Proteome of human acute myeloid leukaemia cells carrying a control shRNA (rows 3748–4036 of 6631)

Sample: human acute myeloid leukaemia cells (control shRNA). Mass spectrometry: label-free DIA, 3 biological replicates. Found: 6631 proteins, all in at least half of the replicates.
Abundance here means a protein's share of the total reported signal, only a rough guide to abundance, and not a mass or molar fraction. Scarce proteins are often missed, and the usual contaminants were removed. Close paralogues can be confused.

rank,gene,protein,abundance (ppm)
3748,ZFTRAF1,Zinc finger TRAF-type-containing protein 1,17
3749,ADNP,Activity-dependent neuroprotector homeobox protein,17
3750,RCOR1,REST corepressor 1,17
3751,NOL12,Nucleolar protein 12,17
3752,ILK,Scaffold protein ILK,17
3753,HEBP2,Heme-binding protein 2,17
3754,DSN1,Kinetochore-associated protein DSN1 homolog,17
3755,CCDC50,Coiled-coil domain-containing protein 50,17
3756,MTERF3,"Transcription termination factor 3, mitochondrial",17
3757,ABI2,Abl interactor 2,17
3758,MAP1LC3B2/MAP1LC3B,Microtubule-associated protein 1 light chain 3 beta 2,17
3759,POLR3D,DNA-directed RNA polymerase III subunit RPC4,17
3760,MRPL42,Large ribosomal subunit protein mL42,17
3761,RBM19,Probable RNA-binding protein 19,17
3762,USP13,Ubiquitin carboxyl-terminal hydrolase 13,17
3763,MDP1,Magnesium-dependent phosphatase 1,17
3764,POLR1E,DNA-directed RNA polymerase I subunit RPA49,17
3765,MYADM,Myeloid-associated differentiation marker,17
3766,UNC93B1,Protein unc-93 homolog B1,17
3767,MOCS3,Adenylyltransferase and sulfurtransferase MOCS3,17
3768,PHACTR4,Phosphatase and actin regulator 4,17
3769,CNOT10,CCR4-NOT transcription complex subunit 10,17
3770,TOR2A,Torsin-2A,17
3771,SIRT1,NAD-dependent protein deacetylase sirtuin-1,17
3772,BIRC6,Dual E2 ubiquitin-conjugating enzyme/E3 ubiquitin-protein ligase BIRC6,17
3773,DDI2,Protein DDI1 homolog 2,17
3774,KCTD18,BTB/POZ domain-containing protein KCTD18,17
3775,APLP2,Amyloid beta precursor like protein 2,17
3776,GPCPD1,Glycerophosphocholine phosphodiesterase GPCPD1,17
3777,TUBGCP3,Gamma-tubulin complex component 3,17
3778,TUBGCP2,Gamma-tubulin complex component 2,17
3779,HERC4,Probable E3 ubiquitin-protein ligase HERC4,17
3780,ACSS1,"Acetyl-coenzyme A synthetase 2-like, mitochondrial",17
3781,MRPS12,Small ribosomal subunit protein uS12m,17
3782,R3HCC1,R3H and coiled-coil domain-containing protein 1,17
3783,AKT2,RAC-beta serine/threonine-protein kinase,17
3784,PSMG4,Proteasome assembly chaperone 4,17
3785,PARG,Poly(ADP-ribose) glycohydrolase,17
3786,MPC1,Mitochondrial pyruvate carrier 1,17
3787,GNA11,Guanine nucleotide-binding protein subunit alpha-11,17
3788,TRIP4,Activating signal cointegrator 1,17
3789,LNPK,Endoplasmic reticulum junction formation protein lunapark,17
3790,PLAUR,Urokinase plasminogen activator surface receptor,17
3791,C2orf69,Mitochondrial protein C2orf69,17
3792,MRPL35,Large ribosomal subunit protein bL35m,17
3793,RCN1,Reticulocalbin-1,17
3794,SNX17,Sorting nexin-17,17
3795,NCDN,Neurochondrin,17
3796,ERC2/ERC1,ERC protein 2,17
3797,GPN1,GPN-loop GTPase 1,17
3798,MRAS,Ras-related protein M-Ras,17
3799,TCF12,Transcription factor 12,17
3800,STAM2,Signal transducing adapter molecule 2,17
3801,ZNF638,Zinc finger protein 638,17
3802,OGFOD1,Prolyl 3-hydroxylase OGFOD1,17
3803,IFIT3,Interferon-induced protein with tetratricopeptide repeats 3,17
3804,PIH1D1,PIH1 domain-containing protein 1,16
3805,VPS50,Syndetin,16
3806,RHEB,GTP-binding protein Rheb,16
3807,RXRA,Retinoic acid receptor RXR-alpha,16
3808,SCAF1,"Splicing factor, arginine/serine-rich 19",16
3809,PRUNE1,Exopolyphosphatase PRUNE1,16
3810,DUS1L,tRNA-dihydrouridine(16/17) synthase [NAD(P)(+)]-like,16
3811,THADA,tRNA (32-2'-O)-methyltransferase regulator THADA,16
3812,DDAH2,Putative hydrolase DDAH2,16
3813,GCLC,Glutamate--cysteine ligase catalytic subunit,16
3814,CHM,Rab proteins geranylgeranyltransferase component A 1,16
3815,GHDC,GH3 domain-containing protein,16
3816,FLI1,Friend leukemia integration 1 transcription factor,16
3817,IRF3,Interferon regulatory factor 3,16
3818,DENND1A,DENN domain-containing protein 1A,16
3819,PIKFYVE,1-phosphatidylinositol 3-phosphate 5-kinase,16
3820,ARID1A,AT-rich interactive domain-containing protein 1A,16
3821,AMACR,Alpha-methylacyl-CoA racemase,16
3822,BCL2L13,Bcl-2-like protein 13,16
3823,SEL1L,Protein sel-1 homolog 1,16
3824,MICU1,"Calcium uptake protein 1, mitochondrial",16
3825,RMND1,Required for meiotic nuclear division protein 1 homolog,16
3826,UBAP1,Ubiquitin-associated protein 1,16
3827,SLC27A1,Long-chain fatty acid transport protein 1,16
3828,KDM4B,Lysine-specific demethylase 4B,16
3829,LGALS3,Galectin-3,16
3830,CHD1L,Chromodomain-helicase-DNA-binding protein 1-like,16
3831,FDFT1,Squalene synthase,16
3832,ZFPL1,Zinc finger protein-like 1,16
3833,MTHFS,5-formyltetrahydrofolate cyclo-ligase,16
3834,DCTN4,Dynactin subunit 4,16
3835,UNG,Uracil-DNA glycosylase,16
3836,NCOR2,Nuclear receptor corepressor 2,16
3837,NKAP,NF-kappa-B-activating protein,16
3838,POLE3,DNA polymerase epsilon subunit 3,16
3839,POLR3A,DNA-directed RNA polymerase III subunit RPC1,16
3840,TAB1,TGF-beta-activated kinase 1 and MAP3K7-binding protein 1,16
3841,TYW5,tRNA wybutosine-synthesizing protein 5,16
3842,MBP,Myelin basic protein,16
3843,EIF4EBP1,Eukaryotic translation initiation factor 4E-binding protein 1,16
3844,RABAC1,Prenylated Rab acceptor protein 1,16
3845,MIER1,Mesoderm induction early response protein 1,16
3846,RAB29,Ras-related protein Rab-7L1,16
3847,NVL,Nuclear valosin-containing protein-like,16
3848,FNBP4,Formin-binding protein 4,16
3849,RBCK1,RanBP-type and C3HC4-type zinc finger-containing protein 1,16
3850,INTS7,Integrator complex subunit 7,16
3851,TMEM167A,Protein kish-A,16
3852,CHTF18,Chromosome transmission fidelity protein 18 homolog,16
3853,FASTKD5,"FAST kinase domain-containing protein 5, mitochondrial",16
3854,KIAA1143,Uncharacterized protein KIAA1143,16
3855,PPP1R3D,Protein phosphatase 1 regulatory subunit 3D,16
3856,UBXN6,UBX domain-containing protein 6,16
3857,RFC3,Replication factor C subunit 3,16
3858,RPF1,Ribosome production factor 1,16
3859,PCTP,Phosphatidylcholine transfer protein,16
3860,MRM2,"rRNA methyltransferase 2, mitochondrial",16
3861,PRPF18,Pre-mRNA-splicing factor 18,16
3862,STK39,STE20/SPS1-related proline-alanine-rich protein kinase,16
3863,PARP10,Protein mono-ADP-ribosyltransferase PARP10,16
3864,RSL24D1,Probable ribosome biogenesis protein RLP24,16
3865,GGA2,ADP-ribosylation factor-binding protein GGA2,16
3866,FAM91A1,Protein FAM91A1,16
3867,EEF1AKMT1,EEF1A lysine methyltransferase 1,16
3868,EHHADH,Peroxisomal bifunctional enzyme,16
3869,HMCES,Abasic site processing protein HMCES,16
3870,CHCHD7,Coiled-coil-helix-coiled-coil-helix domain-containing protein 7,16
3871,USP11,Ubiquitin carboxyl-terminal hydrolase 11,16
3872,ANKRD13D,Ankyrin repeat domain-containing protein 13D,16
3873,CD40,Tumor necrosis factor receptor superfamily member 5,16
3874,KCMF1,E3 ubiquitin-protein ligase KCMF1,16
3875,SLC30A7,Zinc transporter 7,16
3876,RNF138,E3 ubiquitin-protein ligase RNF138,16
3877,CYFIP1,Cytoplasmic FMR1-interacting protein 1,16
3878,EDEM3,ER degradation-enhancing alpha-mannosidase-like protein 3,16
3879,CCKBR,Gastrin/cholecystokinin type B receptor,16
3880,NEB,Nebulin,16
3881,POLR2M,DNA-directed RNA polymerase II subunit GRINL1A,16
3882,PIP4K2A,Phosphatidylinositol 5-phosphate 4-kinase type-2 alpha,16
3883,BST1,ADP-ribosyl cyclase/cyclic ADP-ribose hydrolase 2,16
3884,SPC25,Kinetochore protein Spc25,16
3885,NISCH,Nischarin,16
3886,EXOC5,Exocyst complex component 5,16
3887,UBE2Q1,Ubiquitin-conjugating enzyme E2 Q1,16
3888,ZFAND5,AN1-type zinc finger protein 5,16
3889,TOM1,Target of Myb1 membrane trafficking protein,16
3890,LRSAM1,E3 ubiquitin-protein ligase LRSAM1,16
3891,STK24,Serine/threonine-protein kinase 24,16
3892,MPLKIP,M-phase-specific PLK1-interacting protein,16
3893,MTMR6,"Phosphatidylinositol-3,5-bisphosphate 3-phosphatase MTMR6",16
3894,LUC7L,Putative RNA-binding protein Luc7-like 1,16
3895,AATF,Protein AATF,16
3896,COX5A,"Cytochrome c oxidase subunit 5A, mitochondrial",16
3897,DHFR,Dihydrofolate reductase,16
3898,ARID1B,AT-rich interactive domain-containing protein 1B,16
3899,ZFYVE1,Zinc finger FYVE domain-containing protein 1,16
3900,ARPIN,Arpin,16
3901,RWDD1,RWD domain-containing protein 1,16
3902,CD4,T-cell surface glycoprotein CD4,16
3903,SH2D4A,SH2 domain-containing protein 4A,16
3904,GTF2I,General transcription factor II-I,16
3905,PSMG3,Proteasome assembly chaperone 3,16
3906,DCAF6,DDB1- and CUL4-associated factor 6,16
3907,PANK2,"Pantothenate kinase 2, mitochondrial",16
3908,ARHGAP35,Rho GTPase-activating protein 35,16
3909,UBE4A,Ubiquitin conjugation factor E4 A,16
3910,RBKS,Ribokinase,16
3911,DHRS7B,Dehydrogenase/reductase SDR family member 7B,16
3912,INF2,Inverted formin-2,16
3913,KIF11,Kinesin-like protein KIF11,16
3914,NCEH1,Neutral cholesterol ester hydrolase 1,16
3915,IRGQ,Immunity-related GTPase family Q protein,16
3916,CGGBP1,CGG triplet repeat-binding protein 1,16
3917,DDX31,ATP-dependent DNA helicase DDX31,16
3918,ZCCHC17,Zinc finger CCHC domain-containing protein 17,16
3919,TAF8,Transcription initiation factor TFIID subunit 8,16
3920,IFIT5,Interferon-induced protein with tetratricopeptide repeats 5,16
3921,ZC3H8,Zinc finger CCCH domain-containing protein 8,16
3922,ENGASE,Cytosolic endo-beta-N-acetylglucosaminidase,16
3923,OXR1,Oxidation resistance protein 1,16
3924,EDC3,Enhancer of mRNA-decapping protein 3,16
3925,CYRIA,CYFIP-related Rac1 interactor A,16
3926,KLC3,Kinesin light chain 3,16
3927,CMTR2,Cap-specific mRNA (nucleoside-2'-O-)-methyltransferase 2,15
3928,SARDH,"Sarcosine dehydrogenase, mitochondrial",15
3929,SCARB1,Scavenger receptor class B member 1,15
3930,INPP4B,Inositol polyphosphate 4-phosphatase type II,15
3931,DIS3L,DIS3-like exonuclease 1,15
3932,ENOSF1,Mitochondrial enolase superfamily member 1,15
3933,GAMT,Guanidinoacetate N-methyltransferase,15
3934,MEFV,Pyrin,15
3935,PAG1,Phosphoprotein associated with glycosphingolipid-enriched microdomains 1,15
3936,URI1,Unconventional prefoldin RPB5 interactor 1,15
3937,ARMH3,Armadillo-like helical domain-containing protein 3,15
3938,KAT8,Histone acetyltransferase KAT8,15
3939,BOLA3,BolA-like protein 3,15
3940,ATP6V1H,V-type proton ATPase subunit H,15
3941,NR3C1,Glucocorticoid receptor,15
3942,LANCL2,LanC-like protein 2,15
3943,NANP,N-acylneuraminate-9-phosphatase,15
3944,RAB9A,Ras-related protein Rab-9A,15
3945,ABCD1,ATP-binding cassette sub-family D member 1,15
3946,PAXBP1,PAX3- and PAX7-binding protein 1,15
3947,TJAP1,Tight junction-associated protein 1,15
3948,CHKA,Choline kinase alpha,15
3949,MINPP1,Multiple inositol polyphosphate phosphatase 1,15
3950,TMEM214,Transmembrane protein 214,15
3951,NUDT14,Uridine diphosphate glucose pyrophosphatase NUDT14,15
3952,HDAC3,Histone deacetylase 3,15
3953,ALKBH4,Alpha-ketoglutarate-dependent dioxygenase alkB homolog 4,15
3954,POFUT2,GDP-fucose protein O-fucosyltransferase 2,15
3955,GPATCH1,G patch domain-containing protein 1,15
3956,AKAP9,A-kinase anchor protein 9,15
3957,CHMP2B,Charged multivesicular body protein 2b,15
3958,ALG5,Dolichyl-phosphate beta-glucosyltransferase,15
3959,QSOX1,Sulfhydryl oxidase 1,15
3960,P4HA2,Prolyl 4-hydroxylase subunit alpha-2,15
3961,BET1L,BET1-like protein,15
3962,MVK,Mevalonate kinase,15
3963,TIMP2,Metalloproteinase inhibitor 2,15
3964,NARF,Nuclear prelamin A recognition factor,15
3965,GOLM2,Protein GOLM2,15
3966,SAR1B,Small COPII coat GTPase SAR1B,15
3967,SERINC3,Serine incorporator 3,15
3968,RRAGA,Ras-related GTP-binding protein A,15
3969,FAM20B,Glycosaminoglycan xylosylkinase,15
3970,CDKAL1,Threonylcarbamoyladenosine tRNA methylthiotransferase,15
3971,YBEY,Endoribonuclease YbeY,15
3972,GINS2,DNA replication complex GINS protein PSF2,15
3973,NDUFS8,"NADH dehydrogenase [ubiquinone] iron-sulfur protein 8, mitochondrial",15
3974,CCNY,Cyclin-Y,15
3975,CDK13,Cyclin-dependent kinase 13,15
3976,FBXO30,F-box only protein 30,15
3977,MBOAT7,Membrane-bound acylglycerophosphatidylinositol O-acyltransferase MBOAT7,15
3978,PTGR3,Prostaglandin reductase 3,15
3979,WBP4,WW domain-binding protein 4,15
3980,COX7A2L,"Cytochrome c oxidase subunit 7A2-like, mitochondrial",15
3981,SMAD5,Mothers against decapentaplegic homolog 5,15
3982,DPH1,2-(3-amino-3-carboxypropyl)histidine synthase subunit 1,15
3983,RAB5A,Ras-related protein Rab-5A,15
3984,DCAF1,DDB1- and CUL4-associated factor 1,15
3985,USP16,Ubiquitin carboxyl-terminal hydrolase 16,15
3986,STK38,Serine/threonine-protein kinase 38,15
3987,ERO1B,ERO1-like protein beta,15
3988,GFER,FAD-linked sulfhydryl oxidase ALR,15
3989,UBIAD1,UbiA prenyltransferase domain-containing protein 1,15
3990,IGFBP4,Insulin-like growth factor-binding protein 4,15
3991,NDUFAF8,NADH dehydrogenase [ubiquinone] 1 alpha subcomplex assembly factor 8,15
3992,ZCRB1,Zinc finger CCHC-type and RNA-binding motif-containing protein 1,15
3993,HCCS,Holocytochrome c-type synthase,15
3994,MTPN,Myotrophin,15
3995,LMBRD2,G-protein coupled receptor-associated protein LMBRD2,15
3996,DPH5,Diphthine methyl ester synthase,15
3997,UBR1,E3 ubiquitin-protein ligase UBR1,15
3998,RAB44,Ras-related protein Rab-44,15
3999,ZNF346,Zinc finger protein 346,15
4000,DMAC2L,"ATP synthase subunit s, mitochondrial",15
4001,KCTD10,BTB/POZ domain-containing adapter for CUL3-mediated RhoA degradation protein 3,15
4002,NAGLU,Alpha-N-acetylglucosaminidase,15
4003,TRIP12,E3 ubiquitin-protein ligase TRIP12,15
4004,URB1,Nucleolar pre-ribosomal-associated protein 1,15
4005,ITPK1,Inositol-tetrakisphosphate 1-kinase,15
4006,PTDSS1,Phosphatidylserine synthase 1,15
4007,MTX2,Metaxin-2,15
4008,APOBEC3G,DNA dC->dU-editing enzyme APOBEC-3G,15
4009,GBF1,Golgi-specific brefeldin A-resistance guanine nucleotide exchange factor 1,15
4010,CAMSAP2,Calmodulin-regulated spectrin-associated protein 2,15
4011,ARSD,Arylsulfatase D,15
4012,INSR,Insulin receptor,15
4013,YIPF6,Protein YIPF6,15
4014,ACBD5,Acyl-CoA-binding domain-containing protein 5,15
4015,EXOC4,Exocyst complex component 4,15
4016,AGL,Glycogen debranching enzyme,15
4017,GLUL,Glutamine synthetase,15
4018,TSEN2,tRNA-splicing endonuclease subunit Sen2,15
4019,UGDH,UDP-glucose 6-dehydrogenase,15
4020,KDM4A,Lysine-specific demethylase 4A,15
4021,RPAP2,Putative RNA polymerase II subunit B1 CTD phosphatase RPAP2,15
4022,RALBP1,RalA-binding protein 1,15
4023,TMEM126A,Transmembrane protein 126A,15
4024,UQCRH,"Cytochrome b-c1 complex subunit 6, mitochondrial",14
4025,PDXDC1,Pyridoxal-dependent decarboxylase domain-containing protein 1,14
4026,CDC34,Ubiquitin-conjugating enzyme E2 R1,14
4027,IRF2BP1,Interferon regulatory factor 2-binding protein 1,14
4028,KDM5C,Lysine-specific demethylase 5C,14
4029,MSRB2,"Methionine-R-sulfoxide reductase B2, mitochondrial",14
4030,MFSD1,Lysosomal dipeptide transporter MFSD1,14
4031,GALNT7,N-acetylgalactosaminyltransferase 7,14
4032,NAA16,"N-alpha-acetyltransferase 16, NatA auxiliary subunit",14
4033,TTC27,Tetratricopeptide repeat protein 27,14
4034,THOC5,THO complex subunit 5,14
4035,NFKBIB,NF-kappa-B inhibitor beta,14
4036,PGPEP1,Pyroglutamyl-peptidase 1,14